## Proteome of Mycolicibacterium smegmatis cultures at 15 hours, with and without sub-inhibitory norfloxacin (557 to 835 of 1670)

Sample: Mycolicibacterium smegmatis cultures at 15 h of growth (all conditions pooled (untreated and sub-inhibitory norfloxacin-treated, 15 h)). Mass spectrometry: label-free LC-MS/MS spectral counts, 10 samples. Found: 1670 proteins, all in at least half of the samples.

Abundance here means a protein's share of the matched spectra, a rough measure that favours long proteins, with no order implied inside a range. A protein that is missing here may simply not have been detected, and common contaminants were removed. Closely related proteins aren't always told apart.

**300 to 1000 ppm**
arginine repressor (argR); allophanate hydrolase (atzF); bacterioferritin (bfr); Coproheme decarboxylase (chdC); Clp protease (clpP); ATP-dependent Clp protease ATP-binding subunit ClpX (clpX); Phosphopantetheine adenylyltransferase (coaD); Carbonic anhydrase (cynT); Succinyl-diaminopimelate desuccinylase (dapE); D-alanine--D-alanine ligase (ddl); chaperone protein DnaJ (dnaJ); Deoxyuridine 5'-triphosphate nucleotidohydrolase (dut); 2-dehydro-3-deoxyphosphogluconate aldolase/4-hydroxy-2-oxoglutarate aldolase (eda); Putative succinate-semialdehyde dehydrogenase [NADP(+)] (gabD2); UTP-glucose-1-phosphate uridylyltransferase (galU); NAD-dependent glycerol-3-phosphate dehydrogenase (gpsA); DNA gyrase subunit B (gyrB); porphobilinogen deaminase (hemC); uroporphyrinogen-III synthase (hemD); Histidinol-phosphate aminotransferase (hisC); Acetolactate synthase small subunit (ilvH).
Translation initiation factor IF-1 (infA); translation initiation factor IF-2 (infB); cysteine desulfurase IscS (iscS); 2-C-methyl-D-erythritol 4-phosphate cytidylyltransferase (ispD); 4-hydroxy-3-methylbut-2-en-1-yl diphosphate synthase (ispG); 3-ketosteroid-9-alpha-monooxygenase, oxygenase component (kshA); Lipoarabinomannan carrier protein LprG (lprG); Mycothiol S-conjugate amidase (mca); 2-succinyl-5-enolpyruvyl-6-hydroxy-3-cyclohexene-1-carboxylate synthase (menD); 5-methyltetrahydropteroyltriglutamate-- homocysteine S-methyltransferase (metE); Pre-mycofactocin synthase (mftD); 3-hydroxyisobutyrate dehydrogenase (mmsB); Probable malate:quinone oxidoreductase (mqo); L-cysteine:1D-myo-inositol 2-amino-2-deoxy-alpha-D-glucopyranoside ligase (mshC); Periplasmic binding protein (MSMEG_0020); ESX-1 secretion-associated protein EspA/EspE-like domain-containing protein (MSMEG_0078); DNA-binding protein (MSMEG_0081); glucitol operon repressor (MSMEG_0087); Putative S-adenosyl-L-methionine-dependent methyltransferase MSMEG_0095/MSMEI_0092 (MSMEG_0095); peroxisomal hydratase-dehydrogenase-epimerase (MSMEG_0096); phosphotyrosine protein phosphatase ptpb (MSMEG_0100).
mosc domain protein (MSMEG_0146); serine esterase, cutinase family protein (MSMEG_0194); O-methyltransferase MdmC (MSMEG_0224); O-acetylhomoserine/O-acetylserine sulfhydrylase (MSMEG_0238); Haemophore haem-binding domain-containing protein (MSMEG_0242); Oxidoreductase, FAD-binding (MSMEG_0301); aldehyde dehydrogenase family protein (MSMEG_0309); DUF1023 domain-containing protein (MSMEG_0365); MmpS4 protein (MSMEG_0380); Transferase (MSMEG_0422); Oxidoreductase, FAD-linked (MSMEG_0451); dehydrogenase (MSMEG_0600); SnoaL-like domain-containing protein (MSMEG_0636); FAD dependent oxidoreductase (MSMEG_0670); SnoaL-like domain-containing protein (MSMEG_0683); Mycothiol-dependent maleylpyruvate isomerase metal-binding domain-containing protein (MSMEG_0703); aldose 1-epimerase subfamily protein (MSMEG_0717); DUF4878 domain-containing protein (MSMEG_0753); short chain dehydrogenase (MSMEG_0876); DUF779 domain-containing protein (MSMEG_0901); transcriptional regulator, XRE family protein (MSMEG_0918).
serine 3-dehydrogenase (MSMEG_0930); UPF0336 protein MSMEG_0948 (MSMEG_0948); Geranylgeranyl reductase (MSMEG_1028); Methyltransferase, UbiE/COQ5 family protein (MSMEG_1049); Pyrrolo-quinoline quinone repeat domain-containing protein (MSMEG_1053); putative Lsr2 protein (MSMEG_1060); serine/threonine-protein kinase PknE, putative (MSMEG_1215); metallo-beta-lactamase family protein (MSMEG_1334); MaoC family protein (MSMEG_1341); Enoyl-CoA hydratase (MSMEG_1390); glyoxalase family protein (MSMEG_1417); Luciferase-like domain-containing protein (MSMEG_1513); Cutinase (MSMEG_1528); nitroreductase family protein (MSMEG_1635); D-alanyl-D-alanine carboxypeptidase (MSMEG_1661); pyrimidine-nucleoside phosphorylase (MSMEG_1675); flavin-containing monooxygenase FMO (MSMEG_1682); phosphoglucomutase/phosphomannomutase (MSMEG_1695); piperideine-6-carboxylic acid dehydrogenase (MSMEG_1762); CsbD-like domain-containing protein (MSMEG_1770); Oxidoreductase, short chain dehydrogenase/reductase family protein (MSMEG_1782).
RNA polymerase sigma-F factor (MSMEG_1804); Uncharacterized protein (MSMEG_1805); Acetyl-/propionyl-coenzyme A carboxylase AccE5 (MSMEG_1812); biotin-[acetyl-CoA-carboxylase] ligase (MSMEG_1822); Uncharacterized protein (MSMEG_1884); Abasic site processing protein (MSMEG_1891); DEAD/DEAH box helicase (MSMEG_1930); N5,N10-methylenetetrahydromethanopterin reductase-related protein (MSMEG_1996); Oxidoreductase, zinc-binding dehydrogenase family protein (MSMEG_2033); CAIB/BAIF family protein (MSMEG_2073); D-aminopeptidase (MSMEG_2092); Secreted chorismate mutase (MSMEG_2111); Uncharacterized protein (MSMEG_2115); beta-glucoside-specific EII permease (MSMEG_2117); putative acyl-CoA dehydrogenase (MSMEG_2205); beta-ketothiolase (MSMEG_2207); Luciferase-like domain-containing protein (MSMEG_2249); pyruvate dehydrogenase (MSMEG_2280); Probable S-adenosylmethionine-dependent methyltransferase MSMEG_2350/MSMEI_2290 (MSMEG_2350); 4-coumarate:CoA ligase (MSMEG_2360); 5-carboxymethyl-2-hydroxymuconate delta-isomerase (MSMEG_2382).
putative cystathionine gamma-synthase (MSMEG_2394); conserved hypothetical protein (MSMEG_2436); L-carnitine dehydratase/bile acid-inducible protein F (MSMEG_2468); amidase family protein (MSMEG_2497); putative oxidoreductase (MSMEG_2516); glycerate kinase (MSMEG_2528); gnat-family protein acetyltransferase (MSMEG_2593); short chain dehydrogenase (MSMEG_2598); enoyl-CoA hydratase (MSMEG_2641); thymidylate synthase (MSMEG_2744); Conserved hypothetical alanine and leucine rich protein (MSMEG_2746); sigma factor SigB (MSMEG_2752); polyphosphate glucokinase (MSMEG_2760); TrkA protein (MSMEG_2771); Hydrolase, alpha/beta fold family protein (MSMEG_2786); 2-hydroxy-6-oxo-6-phenylhexa-2,4-dienoate hydrolase (MSMEG_2900); ethyl tert-butyl ether degradation EthD (MSMEG_2953); peptidyl-prolyl cis-trans isomerase, cyclophilin-type (MSMEG_2974); Secreted protein (MSMEG_2983); Metallopeptidase, zinc binding (MSMEG_3000); Zinc-ribbon domain-containing protein (MSMEG_3019).
Metallopeptidase, M24 family protein (MSMEG_3034); thiopurine S-methyltransferase (tpmt) superfamily protein (MSMEG_3041); D-ribose-binding periplasmic protein (MSMEG_3095); extracellular solute-binding protein, family protein 1 (MSMEG_3111); estradiol 17-beta-dehydrogenase 8 (MSMEG_3112); universal stress protein family protein, putative (MSMEG_3308); tryptophan synthase (MSMEG_3309); D-isomer specific 2-hydroxyacid dehydrogenase, NAD-binding (MSMEG_3422); SAM-dependent methyltransferase (MSMEG_3430); peptidyl-prolyl cis-trans isomerase, fkbp-type domain protein (MSMEG_3434); acyl-CoA synthase (MSMEG_3465); SGNH hydrolase-type esterase domain-containing protein (MSMEG_3489); putative secreted protein (MSMEG_3494); 6-aminohexanoate-cyclic-dimer hydrolase (MSMEG_3505); Uncharacterized protein (MSMEG_3540); TPR domain protein (MSMEG_3574); Uncharacterized protein (MSMEG_3595); Oxidoreductase, zinc-binding dehydrogenase family protein (MSMEG_3603); sorbitol utilization protein SOU2 (MSMEG_3604); Transmembrane protein (MSMEG_3685); Hydrolase (MSMEG_3753).
UPF0434 protein MSMEG_3764 (MSMEG_3764); endoribonuclease L-PSP, putative (MSMEG_3782); Protein pafC (MSMEG_3888); tRNA (adenine-N(1)-)-methyltransferase (MSMEG_3906); lactate 2-monooxygenase (MSMEG_3962); cyclohexanecarboxylate-CoA ligase (MSMEG_4112); alcohol dehydrogenase B (MSMEG_4167); polyprenyl synthetase (MSMEG_4240); NLP/P60 family protein (MSMEG_4256); Protease (MSMEG_4296); GTP cyclohydrolase 1 type 2 homolog (MSMEG_4307); metallo-beta-lactamase family protein (MSMEG_4342); Amidase (MSMEG_4381); isochorismatase hydrolase (MSMEG_4396); phosphonoacetaldehyde hydrolase (MSMEG_4401); PhoH family protein (MSMEG_4497); major membrane protein I (MSMEG_4537); conserved domain protein (MSMEG_4580); rhodanese domain protein/cystathionine beta-lyase (MSMEG_4589); DUF937 domain-containing protein (MSMEG_4631); saccharopine dehydrogenase (MSMEG_4632).
Uncharacterized protein (MSMEG_4688); non-heme bromoperoxidase BPO-A2 (MSMEG_4707); enoyl-CoA hydratase (MSMEG_4709); short-chain dehydrogenase (MSMEG_4722); putative acyl-CoA dehydrogenase (MSMEG_4833); Mov34/MPN/PAD-1 family protein (MSMEG_4907); endo-type 6-aminohexanoate oligomer hydrolase (MSMEG_4908); homoserine dehydrogenase (MSMEG_4957); conserved domain protein (MSMEG_5016); alkanal monooxygenase alpha chain (MSMEG_5029); Bacterial extracellular solute-binding protein (MSMEG_5061); malyl-CoA lyase (MSMEG_5064); very-long-chain acyl-CoA synthetase (MSMEG_5086); Uncharacterized protein (MSMEG_5089); DUF1059 domain-containing protein (MSMEG_5154); 2-Nitropropane dioxygenase (MSMEG_5182); siderophore binding protein (MSMEG_5191); acyl-[ACP] desaturase (MSMEG_5248); septum formation initiator subfamily protein, putative (MSMEG_5414); molybdopterin biosynthesis protein (MSMEG_5485); Luciferase-like domain-containing protein (MSMEG_5520).
D-mannonate oxidoreductase (MSMEG_5576); Kanamycin biosynthetic protein (MSMEG_5635); enoyl-CoA hydratase (MSMEG_5639); epoxide hydrolase (MSMEG_5658); binding protein (MSMEG_5664); DUF3027 domain-containing protein (MSMEG_5691); 'Cold-shock' DNA-binding domain protein (MSMEG_5696); Uncharacterized protein (MSMEG_5704); pyridoxamine 5'-phosphate oxidase family protein (MSMEG_5717); Uncharacterized protein (MSMEG_5722); Glycine cleavage T-protein (aminomethyl transferase) (MSMEG_5796); metallo-beta-lactamase superfamily protein (MSMEG_5834); Oxidoreductase, short chain dehydrogenase/reductase family protein (MSMEG_5903); PPE family protein (MSMEG_5989); short chain dehydrogenase (MSMEG_5999); Putative short-chain type dehydrogenase/reductase MSMEG_6031/MSMEI_5872 (MSMEG_6031); 2-hydroxy-6-ketonona-2,4-dienedioic acid hydrolase (MSMEG_6037); pigment production hydroxylase (MSMEG_6038); cell division protein (MSMEG_6105); DUF4177 domain-containing protein (MSMEG_6192); hemerythrin HHE cation binding domain subfamily protein, putative (MSMEG_6212).
Manganese containing catalase (MSMEG_6213); asparate kinase, monofunctional class (MSMEG_6257); Nucleoid-associated protein MSMEG_6280 (MSMEG_6280); cyclopropane-fatty-acyl-phospholipid synthase (MSMEG_6284); DNA polymerase III gamma/tau subunit (MSMEG_6285); Trypsin (MSMEG_6289); Uncharacterized protein (MSMEG_6305); Glycolipid-binding family protein (MSMEG_6329); Phosphotransferase enzyme family protein (MSMEG_6337); DUF4334 domain-containing protein (MSMEG_6352); serine esterase, cutinase family protein (MSMEG_6354); 3-keto-5-aminohexanoate cleavage enzyme (MSMEG_6373); Septum formation-related domain-containing protein (MSMEG_6414); Uncharacterized protein (MSMEG_6434); ABC Polyamine/Opine/Phosphonate transporter, periplasmic ligand binding protein (MSMEG_6524); acyl-CoA dehydrogenase (MSMEG_6584); acyl-CoA dehydrogenase (MSMEG_6585); secreted protein (MSMEG_6595); oxidoreductase (MSMEG_6602); Uncharacterized protein MSMEG_6630 (MSMEG_6630); Hydrolase, carbon-nitrogen family protein (MSMEG_6733).
beta-lactamase (MSMEG_6822); MmcI protein (MSMEG_6907); glutamine-dependent NAD+ synthetase (nadE); Ribonucleoside-diphosphate reductase subunit alpha 1 (nrdE1/nrdE2); Transcription antitermination protein NusB (nusB); alpha oxoglutarate ferredoxin oxidoreductase, beta subunit (orB); Pantothenate synthetase (panC); Pyridoxine/pyridoxamine 5'-phosphate oxidase (pdxH); NAD(P) transhydrogenase, alpha subunit (pntA); polyphosphate kinase (ppk); Aspartate carbamoyltransferase catalytic subunit (pyrB); CTP synthase (pyrG); non-canonical purine NTP pyrophosphatase, RdgB/HAM1 family protein (rdgB); ribosomal large subunit pseudouridine synthase B (rluB); Large ribosomal subunit protein uL13 (rplM); Large ribosomal subunit protein bL17 (rplQ); Large ribosomal subunit protein uL23 (rplW); Large ribosomal subunit protein bL27 (rpmA); DNA-directed RNA polymerase subunit omega (rpoZ); Small ribosomal subunit protein uS3 (rpsC); Small ribosomal subunit protein uS8 (rpsH).
Small ribosomal subunit protein uS19 (rpsS); Protein translocase subunit SecA 2 (secA2); ECF RNA polymerase sigma factor SigH (sigH); Thiamine-phosphate synthase (thiE); tRNA (guanine-N(7)-)-methyltransferase (trmB); tryptophan synthase, alpha subunit (trpA); tryptophanyl-tRNA synthetase (trpS); GTP-binding protein TypA/BipA (typA); tyrosyl-tRNA synthetase (tyrS); Uracil-DNA glycosylase (ung); Urease subunit alpha (ureC).

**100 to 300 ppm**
Alanine racemase (alr); 4-hydroxy-3-methylbut-2-enyl diphosphate reductase (ispH); 1D-myo-inositol 2-acetamido-2-deoxy-alpha-D-glucopyranoside deacetylase (mshB); extracellular solute-binding protein, family protein 3 (MSMEG_0114); conserved domain protein (MSMEG_0399); Acyl-CoA thioesterase (MSMEG_0580); amidohydrolase family protein (MSMEG_0628); oligopeptide transport ATP-binding protein AppF (MSMEG_0639); transcriptional regulatory protein (MSMEG_4242); acyl-CoA dehydrogenase (MSMEG_4715); base excision DNA repair protein, HhH-GPD family protein (MSMEG_5156); alcohol dehydrogenase B (MSMEG_5866); translation initiation inhibitor (MSMEG_6191); palmitoyl-CoA hydrolase (MSMEG_6208); Uridylate kinase (pyrH); Transcriptional regulator WhiB2 (whiB2).